ALG5, Dolichyl-phosphate beta-glucosyltransferase in Gallus gallus [E1BUU9]

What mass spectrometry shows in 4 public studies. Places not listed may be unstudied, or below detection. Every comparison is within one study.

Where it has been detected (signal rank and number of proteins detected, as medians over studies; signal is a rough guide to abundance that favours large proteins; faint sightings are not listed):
chondrogenic micromass culture	#2800 of 5900 (1 study)
DT40 cells	#3600 of 6100 (1 study)
liver	#3500 of 5300 (1 study)

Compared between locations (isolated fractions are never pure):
migrasomes (collagen) vs cell body — Gallus gallus embryo cells — 3.7-fold higher (n=3)